Oryza sativa P0575F10.14, NADPH-dependent mannose 6-phosphate reductase [A0A0N7KEL3]

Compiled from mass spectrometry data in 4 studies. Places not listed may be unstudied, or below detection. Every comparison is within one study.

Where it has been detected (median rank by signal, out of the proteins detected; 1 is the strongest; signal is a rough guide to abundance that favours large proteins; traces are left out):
* leaf: rank 560 of 7800 (3 studies, 350 to 1400)
* seedling: rank 890 of 4200 (1 study)
* seed: rank 1300 of 6000 (1 study)

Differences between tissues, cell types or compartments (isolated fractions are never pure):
* seed vs leaf — Oryza sativa — 2.2x lower (n=3)